# Large ribosomal subunit protein eL42 (RPL36A) in Homo sapiens (entries 1 to 286 of 573)

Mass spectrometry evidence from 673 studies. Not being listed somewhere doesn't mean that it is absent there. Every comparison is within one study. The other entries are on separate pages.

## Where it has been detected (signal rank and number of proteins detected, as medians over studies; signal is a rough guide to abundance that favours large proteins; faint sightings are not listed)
- SK-MEL-2 cells — rank 110 of 6600 (1 study)
- LPS141 cells — rank 130 of 6600 (1 study)
- hematopoietic stem cells — rank 120 of 3500 (1 study)
- LS174T cells — rank 160 of 6000 (1 study)
- trophectoderm-like cells — rank 230 of 8600 (1 study)
- imBMEP-A cells — rank 160 of 3500 (1 study)
- induced hepatocytes — rank 230 of 5900 (1 study)
- pluripotent stem cells — rank 260 of 5600 (1 study)
- differentiated neural progenitor cells — rank 270 of 5900 (1 study)
- glioma stem cells — rank 320 of 8500 (2 studies, 72 to 570)
- Merkel cell carcinoma xenograft tumor (Homo sapiens with Mus musculus) — rank 390 of 11000 (1 study)
- CD8+ CAR-T cells — rank 310 of 6400 (1 study)
- NCI-H2030 cells — rank 300 of 5600 (2 studies, 200 to 400)
- T2 cells — rank 280 of 4700 (1 study)
- microglia — rank 410 of 7200 (1 study)
- LNCaP AI cells — rank 390 of 6700 (1 study)
- Ishikawa cells — rank 400 of 6800 (1 study)
- MD55A3 cells — rank 430 of 7700 (1 study)
- SCC-25 cells — rank 280 of 3300 (1 study)
- SW620 cells — rank 430 of 7200 (2 studies, 320 to 540)
- 143B cells — rank 340 of 4500 (1 study)
- mobilized peripheral blood CD34+ cells — rank 470 of 8300 (1 study)
- iPSC-derived astrocytes (Homo sapiens with JC polyomavirus) — rank 450 of 7600 (1 study)
- H9 embryonic stem cells — rank 350 of 4600 (1 study)
- OV81.2 cells — rank 440 of 7200 (1 study)
- HSC-6 cells — rank 300 of 3200 (1 study)
- SEM cells — rank 490 of 8100 (1 study)
- leukemic stem/progenitor cells — rank 480 of 7800 (1 study)
- HPNE cells — rank 390 of 4900 (1 study)
- lymphoma cell lines — rank 550 of 9100 (1 study)
- PSN1 cells — rank 580 of 8900 (1 study)
- head and neck squamous cell carcinoma tumor — rank 590 of 9200 (1 study)
- MCF10A cells — rank 490 of 6300 (7 studies, 260 to 1400)
- AMO-1 cells — rank 320 of 2600 (1 study)
- RCC4 cells — rank 500 of 6300 (1 study)
- AsPC-1 cells — rank 510 of 6700 (1 study)
- WM239A cells — rank 530 of 7200 (1 study)
- K562 cells — rank 490 of 5900 (15 studies, middle half 280 to 870)
- HEK293 cells — rank 520 of 6400 (25 studies, middle half 460 to 1300)
- HEL cells — rank 490 of 5500 (1 study)
- stratum corneum — rank 400 of 3500 (1 study)
- AC16 cells — rank 540 of 6500 (2 studies, 520 to 580)
- BJ-5ta cells — rank 540 of 6400 (1 study)
- Huh7 cells — rank 590 of 7200 (9 studies, middle half 450 to 1800)
- iPSC-derived cardioids — rank 470 of 4600 (1 study)
- CD34+ hematopoietic stem/progenitor cells — rank 610 of 7000 (1 study)
- Jurkat cells — rank 630 of 7100 (10 studies, middle half 320 to 2400)
- metastatic tumor — rank 340 of 2100 (1 study)
- KM12L4a cells — rank 560 of 5600 (1 study)
- HPAF-II cells — rank 530 of 4900 (1 study)
- HT-29 cells — rank 650 of 7500 (5 studies, 410 to 2300)
- neural progenitor cells — rank 640 of 7300 (3 studies, 180 to 770)
- H441 cells — rank 550 of 5300 (2 studies, 260 to 840)
- H1792 cells — rank 410 of 2900 (1 study)
- AC16 cells (Homo sapiens with Severe acute respiratory syndrome coronavirus 2) — rank 510 of 4400 (1 study)
- WM989-A6-G3 cells — rank 130 of 280 (1 study)
- A549 cells (Homo sapiens with Influenza A virus) — rank 720 of 8800 (2 studies, 490 to 960)
- LS1034 cells — rank 690 of 7900 (1 study)
- PC-3 and PC-3M cells — rank 400 of 2600 (1 study)
- A2780 cells — rank 680 of 7300 (3 studies, 290 to 890)
- frontal lobe — rank 440 of 3000 (1 study)
- KMS-34 cells — rank 550 of 4700 (1 study)
- EBC-1 cells — rank 680 of 7100 (1 study)
- JSQ-3 cells — rank 460 of 3300 (1 study)
- OV231 cells — rank 700 of 7200 (1 study)
- iPSC-derived dopaminergic neurons — rank 780 of 8800 (1 study)
- Panc 10.05 cells — rank 620 of 5500 (1 study)
- gastric cancer cell lines — rank 740 of 7500 (1 study)
- H460 cells — rank 700 of 6500 (1 study)
- ES-2 cells — rank 610 of 4800 (1 study)
- MIA PaCa-2 cells — rank 630 of 5100 (9 studies, middle half 500 to 1300)
- NCI-H1975 cells — rank 800 of 7900 (1 study)
- PANC-1 cells — rank 730 of 6600 (5 studies, 440 to 1300)
- umbilical vein endothelial cells — rank 670 of 5600 (4 studies, 580 to 1000)
- SK-N-SH cells (Homo sapiens with Japanese encephalitis virus) — rank 510 of 3200 (1 study)
- SK-N-SH cells (Homo sapiens with West Nile virus) — rank 520 of 3200 (1 study)
- SCC61 cells — rank 520 of 3300 (1 study)
- AGS cells — rank 660 of 5300 (3 studies, 660 to 1000)
- prostate cancer cells — rank 840 of 8400 (2 studies, 800 to 880)
- hESC-derived organoids — rank 780 of 7200 (1 study)
- LM2 cells — rank 800 of 7400 (1 study)
- cholangiocytes — rank 810 of 7500 (1 study)
- SW480 cells — rank 800 of 7200 (4 studies, 260 to 1100)
- SQ20B cells — rank 540 of 3200 (1 study)
- glioblastoma cells — rank 800 of 7200 (3 studies, 650 to 2800)
- BT-549 cells — rank 800 of 7000 (3 studies, 380 to 1300)
- SK-N-SH cells — rank 550 of 3300 (1 study)
- A431 cells — rank 870 of 8000 (2 studies, 730 to 1000)
- SH-SY5Y cells — rank 840 of 7300 (14 studies, middle half 730 to 1400)
- HEK293T cells — rank 730 of 5500 (28 studies, middle half 420 to 1200)
- NIH:OVCAR-3 cells — rank 710 of 4900 (1 study)
- SUIT-2 cells — rank 460 of 2100 (1 study)
- DLD-1 cells — rank 890 of 7800 (4 studies, 440 to 1500)
- GSC456 glioblastoma stem cells — rank 860 of 7000 (1 study)
- MRC-5 cells — rank 610 of 3500 (1 study)
- SW480 and SW620 cells — rank 620 of 3700 (1 study)
- HK-2 cells (Homo sapiens with Severe acute respiratory syndrome coronavirus 2) — rank 680 of 4300 (1 study)
- ovarian tumor — rank 940 of 8100 (2 studies, 760 to 1100)
- IGROV1 cells — rank 750 of 5200 (1 study)
- RPMI 8226 cells — rank 730 of 4900 (1 study)
- HFFF2 cells (Homo sapiens with Human betaherpesvirus 5) — rank 870 of 6800 (1 study)
- esophageal epithelium — rank 530 of 2500 (1 study)
- nasal epithelium ALI culture (Homo sapiens with Severe acute respiratory syndrome coronavirus 2) — rank 710 of 4300 (1 study)
- SK-BR-3 cells — rank 720 of 4500 (2 studies, 320 to 1100)
- mesenchymal stem cells — rank 900 of 6900 (2 studies, 350 to 1400)
- Ramos cells — rank 710 of 4300 (2 studies, 410 to 1000)
- Hs 766T cells — rank 500 of 2100 (1 study)
- bone marrow plasma cells — rank 580 of 2800 (1 study)
- SK-N-BE(2) cells — rank 900 of 6600 (2 studies, 560 to 1200)
- ascending colon — rank 530 of 2300 (1 study)
- bile duct — rank 340 of 880 (1 study)
- A549 cells — rank 900 of 6300 (19 studies, middle half 560 to 1200)
- keratinocytes — rank 740 of 4200 (3 studies, 320 to 2300)
- RD cells — rank 1000 of 7700 (2 studies, 460 to 1600)
- aortic endothelial cells — rank 700 of 3700 (1 study)
- MOLT-4 cells — rank 860 of 5600 (2 studies, 450 to 1300)
- kidney tubular epithelial cells — rank 1100 of 9200 (1 study)
- OVCAR-3 cells — rank 1100 of 8700 (2 studies, 650 to 1500)
- T-ALL cells — rank 810 of 4800 (2 studies, 380 to 1200)
- nasal epithelium ALI culture — rank 780 of 4300 (1 study)
- articular chondrocytes — rank 1000 of 7200 (1 study)
- Capan-2 cells — rank 710 of 3600 (2 studies, 630 to 790)
- pancreas — rank 880 of 5500 (2 studies, 860 to 900)
- JHOC-5 cells — rank 860 of 5100 (1 study)
- HFFF2 cells — rank 980 of 6700 (1 study)
- MDA-MB-468 cells — rank 990 of 6700 (3 studies, 810 to 2300)
- U937 cells — rank 970 of 6400 (3 studies, 700 to 1900)
- HEK293T cells (Homo sapiens with Human immunodeficiency virus 2) — rank 350 of 820 (1 study)
- pericytes — rank 980 of 6500 (1 study)
- cardiac organoids — rank 860 of 5000 (2 studies, 740 to 990)
- liver microtissues — rank 450 of 1300 (1 study)
- A549-ACE2 cells — rank 950 of 5700 (2 studies, 760 to 1200)
- A549 cells (Homo sapiens with Severe acute respiratory syndrome coronavirus 2) — rank 990 of 6000 (2 studies, 920 to 1100)
- BE(2)-C cells — rank 950 of 5400 (2 studies, 660 to 1200)
- THP-1 macrophages — rank 960 of 5500 (5 studies, 310 to 2200)
- 293T cells (Homo sapiens with Severe acute respiratory syndrome coronavirus 2) — rank 1100 of 7600 (1 study)
- OECM-1 cells — rank 1100 of 6700 (1 study)
- distal colon — rank 520 of 1600 (1 study)
- 293T cells — rank 1100 of 7600 (1 study)
- WM-266-4 cells — rank 650 of 2500 (1 study)
- embryonic stem cells — rank 1100 of 7100 (4 studies, 610 to 2700)
- ovarian carcinoma — rank 870 of 4400 (1 study)
- RPE1 cells — rank 720 of 3000 (4 studies, 510 to 820)
- CD4+ T cells — rank 1200 of 7700 (3 studies, 410 to 1600)
- SUM159PT cells — rank 1100 of 6400 (2 studies, 500 to 1600)
- pancreatic ductal adenocarcinoma cells — rank 500 of 1400 (1 study)
- uterine fluid — rank 650 of 2400 (1 study)
- pericytes (Homo sapiens with Severe acute respiratory syndrome coronavirus 2) — rank 1100 of 6500 (1 study)
- pericytes (Homo sapiens with Human immunodeficiency virus 1 with Severe acute respiratory syndrome coronavirus 2) — rank 1100 of 6500 (1 study)
- MV4-11 cells — rank 1100 of 7000 (4 studies, 590 to 3200)
- A549 cells (Homo sapiens with Human adenovirus C serotype 5) — rank 1000 of 5600 (1 study)
- NT2-D1 cells — rank 950 of 5000 (1 study)
- HAP1 cells — rank 1100 of 7000 (7 studies, 200 to 3400)
- metastatic pancreatic ductal adenocarcinoma tumor — rank 1100 of 7000 (1 study)
- A549-ACE2 cells (Homo sapiens with Severe acute respiratory syndrome coronavirus 2) — rank 1000 of 5700 (2 studies, 810 to 1300)
- OVSAHO cells — rank 970 of 5000 (1 study)
- SW1463 cells — rank 1300 of 8600 (1 study)
- MDA-MB-231 cells — rank 960 of 4800 (24 studies, middle half 560 to 1300)
- myoblasts (Homo sapiens with Zika virus) — rank 810 of 3300 (1 study)
- exocrine pancreas — rank 1100 of 5800 (2 studies, 730 to 1400)
- LNCaP-abl cells — rank 610 of 1900 (1 study)
- MAST109 cells — rank 1300 of 8700 (1 study)
- proximal colon — rank 560 of 1600 (1 study)
- pancreatic neuroendocrine neoplasm — rank 1200 of 7000 (1 study)
- HEK293T cells (Homo sapiens with Human immunodeficiency virus 1) — rank 410 of 800 (1 study)
- KM12 cells — rank 1100 of 5500 (2 studies, 620 to 1500)
- Ewing sarcoma cells — rank 1200 of 7300 (1 study)
- KURAMOCHI cells — rank 1000 of 5100 (1 study)
- HCT116 cells — rank 1100 of 6000 (18 studies, middle half 730 to 2800)
- esophagus — rank 1100 of 5800 (3 studies, 350 to 1400)
- lung — rank 820 of 3100 (3 studies, 800 to 2400)
- myoblasts — rank 770 of 2700 (2 studies, 730 to 810)
- pheochromocytoma cells — rank 900 of 3600 (1 study)
- BT-474 cells — rank 1300 of 8000 (2 studies, 900 to 1800)
- CFPAC-1 cells — rank 690 of 2100 (1 study)
- THP-1 cells — rank 1100 of 5400 (8 studies, middle half 840 to 1600)
- U2OS cells — rank 1200 of 6400 (9 studies, middle half 980 to 1500)
- T cells — rank 960 of 4000 (5 studies, 180 to 1100)
- MCF7 cells — rank 1100 of 5400 (20 studies, middle half 590 to 1500)
- KCNR cells — rank 1400 of 8700 (1 study)
- A549-hACE2 cells (Homo sapiens with Severe acute respiratory syndrome coronavirus 2) — rank 1300 of 6700 (1 study)
- CD34+ bone marrow cells — rank 1000 of 4100 (1 study)
- A549-hACE2 cells — rank 1300 of 6700 (1 study)
- SK-OV-3 cells — rank 1100 of 4800 (3 studies, 620 to 1400)
- RMG-1 cells — rank 790 of 2500 (1 study)
- SGBS preadipocytes — rank 810 of 2600 (1 study)
- Burkitt lymphoma tumor — rank 1100 of 4900 (1 study)
- melanoma — rank 1200 of 6100 (2 studies, 600 to 1900)
- Flp-In 293 cells — rank 1400 of 7700 (1 study)
- A375 cells — rank 1200 of 6000 (11 studies, middle half 720 to 1700)
- foreskin fibroblasts — rank 1400 of 7200 (1 study)
- myotubes — rank 950 of 3500 (2 studies, 940 to 950)
- HUVEC — rank 1300 of 6500 (3 studies, 550 to 3300)
- Caco-2 cells — rank 1200 of 5800 (2 studies, 350 to 2100)
- Huh7 cells (Homo sapiens with Severe acute respiratory syndrome coronavirus 2) — rank 1400 of 7600 (1 study)
- placental villi — rank 920 of 3200 (1 study)
- Huh7 xenograft tumor (Homo sapiens with Mus musculus) — rank 1100 of 4400 (1 study)
- BLM cells — rank 1400 of 7700 (1 study)
- luminal progenitor cells — rank 1300 of 5800 (1 study)
- NCI-H1568 cells — rank 1400 of 7200 (1 study)
- GP2d cells — rank 1300 of 6200 (1 study)
- breast cell lines — rank 800 of 2300 (1 study)
- SW1990 cells — rank 1400 of 7000 (1 study)
- NALM-6 cells — rank 1500 of 8100 (1 study)
- A-498 cells — rank 1400 of 7400 (1 study)
- cortex-derived Silk-Ovarioids — rank 400 of 580 (1 study)
- colon organoids — rank 1400 of 7500 (1 study)
- astrocytes (Homo sapiens with Severe acute respiratory syndrome coronavirus 2) — rank 1300 of 5600 (1 study)
- SK-N-BE(2) cells (Homo sapiens with Human alphaherpesvirus 3) — rank 1300 of 5600 (1 study)
- SK-MEL-147 cells — rank 1500 of 8000 (1 study)
- SU-DIPGXIII cells — rank 860 of 2600 (1 study)
- H1944 cells — rank 870 of 2700 (1 study)
- anterior lens capsule — rank 1300 of 5500 (1 study)
- EA.hy926 cells — rank 1500 of 7900 (2 studies, 950 to 2100)
- astrocytes (Homo sapiens with Human immunodeficiency virus 1 with Severe acute respiratory syndrome coronavirus 2) — rank 1300 of 5600 (1 study)
- induced pluripotent stem cells — rank 1400 of 6400 (14 studies, middle half 520 to 1700)
- terminal ileum — rank 670 of 1500 (1 study)
- NLF cells — rank 1000 of 3600 (1 study)
- HPAC cells — rank 1100 of 4100 (2 studies, 720 to 1500)
- UM-UC-3 cells — rank 1100 of 4100 (2 studies, 590 to 1600)
- neuroblastoma cells — rank 1100 of 3800 (1 study)
- induced neurons — rank 1300 of 5900 (3 studies, 820 to 1800)
- IMR-90 cells — rank 1600 of 8500 (1 study)
- C-28/I2 cells — rank 1100 of 3800 (1 study)
- stem cell-derived cerebral organoids — rank 1300 of 5600 (1 study)
- midbrain organoids — rank 1400 of 6300 (1 study)
- BPH1 cells — rank 700 of 1600 (1 study)
- iPSC-derived macrophages — rank 1400 of 6400 (2 studies, 660 to 2200)
- RH36 cells — rank 1200 of 4300 (1 study)
- N/TERT-1 keratinocytes — rank 1500 of 6900 (1 study)
- HEK293 Flp-In cells — rank 1600 of 8400 (1 study)
- RKO cells — rank 1300 of 5200 (7 studies, 480 to 2200)
- tumor pericytes — rank 1300 of 5600 (1 study)
- MUTZ-3 cells — rank 1200 of 4200 (1 study)
- HepG2 cells — rank 1400 of 5800 (13 studies, middle half 300 to 2000)
- dermal lymphatic endothelial cells — rank 1200 of 4600 (1 study)
- dermal microvascular endothelial cells — rank 1500 of 6700 (2 studies, 1100 to 1900)
- myocardium — rank 970 of 2800 (1 study)
- PEO1 cells — rank 1400 of 6300 (1 study)
- CaOV3 cells — rank 1300 of 5000 (1 study)
- colon cancer cells — rank 1400 of 6100 (1 study)
- NCI-H23 cells — rank 1400 of 6100 (2 studies, 520 to 2400)
- renal proximal tubular epithelial cells (Homo sapiens with BK polyomavirus) — rank 1600 of 7500 (1 study)
- NBL-S cells — rank 1200 of 3900 (1 study)
- renal proximal tubular epithelial cells — rank 1600 of 7500 (1 study)
- lung adenocarcinoma cells — rank 1600 of 7100 (2 studies, 680 to 2500)
- C-33 A cells — rank 700 of 1400 (1 study)
- peripheral blood AML blasts — rank 1400 of 5500 (1 study)
- 3D bone model — rank 1100 of 3300 (1 study)
- OVCAR-8 cells — rank 1500 of 6300 (2 studies, 910 to 2200)
- brain microvascular endothelial cells — rank 1300 of 4400 (2 studies, 1200 to 1400)
- monocyte-derived macrophages — rank 1600 of 6300 (2 studies, 580 to 2600)
- cortical neurons — rank 950 of 2200 (1 study)
- DAOY cells — rank 1600 of 5900 (2 studies, 850 to 2300)
- oral squamous cell carcinoma tissue — rank 860 of 1700 (1 study)
- brainstem organoids — rank 1200 of 3000 (1 study)
- embryoid bodies — rank 1800 of 7200 (1 study)
- Huh7 cells (Homo sapiens with MERS coronavirus) — rank 1800 of 6900 (1 study)
- HCT-15 cells — rank 1600 of 5900 (2 studies, 860 to 2400)
- astrocytes — rank 1600 of 5600 (1 study)
- coronary artery smooth muscle cells — rank 1300 of 3800 (1 study)
- SeAx cells — rank 1300 of 3500 (1 study)
- placental villi (Homo sapiens with Zika virus) — rank 1200 of 3200 (1 study)
- fibroblasts (Homo sapiens with Murine respirovirus) — rank 1900 of 7300 (1 study)
- 22Rv1 cells — rank 1500 of 4800 (4 studies, 260 to 2300)
- podocytes — rank 1100 of 2400 (1 study)
- Huh7 cells (Homo sapiens with SARS coronavirus) — rank 1800 of 6500 (1 study)
- GAMG cells — rank 1800 of 6600 (1 study)
- H1299 cells — rank 2000 of 7500 (2 studies, 550 to 3400)
- skin — rank 1600 of 4700 (3 studies, 870 to 2000)
- monocytes — rank 1200 of 3000 (1 study)
- cartilage chondrocytes — rank 1300 of 3100 (1 study)
- valve interstitial cells — rank 2000 of 7600 (1 study)
- urine — rank 1100 of 2300 (1 study)
- HSMM-C3 cells — rank 1500 of 4100 (1 study)
- HFFF-TERT fibroblasts (Homo sapiens with Vaccinia virus) — rank 1800 of 5800 (1 study)
- Hep3B2.1-7 cells — rank 1900 of 6600 (1 study)
- MCF7-TR cells — rank 830 of 1300 (1 study)
- HFFF-TERT fibroblasts — rank 1800 of 5700 (1 study)
- urothelial cells (Homo sapiens with BK polyomavirus) — rank 2000 of 7500 (1 study)
- Mast97 cells — rank 2200 of 8700 (1 study)
- urothelial cells — rank 2100 of 7500 (1 study)
- RC-K8 cells — rank 2100 of 7800 (1 study)
- iPS cells — rank 1400 of 3400 (5 studies, 570 to 1900)
- dermal fibroblasts — rank 1800 of 5400 (6 studies, 1000 to 2300)
- cerebral organoids — rank 1900 of 6100 (4 studies, 740 to 2200)